Title: SKI2 subunit of superkiller complex (SKIV2L) in Bos taurus [E1BMS0]

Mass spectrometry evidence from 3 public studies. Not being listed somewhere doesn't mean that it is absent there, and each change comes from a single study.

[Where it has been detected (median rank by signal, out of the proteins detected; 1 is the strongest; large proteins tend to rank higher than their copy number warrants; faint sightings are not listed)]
- anterior pituitary  rank 1100 of 3800 (1 study)
- 4-6 cell embryo  rank 1000 of 1600 (1 study)
- 8-12 cell embryo  rank 1100 of 1600 (1 study)
- testis  rank 2200 of 4400 (1 study)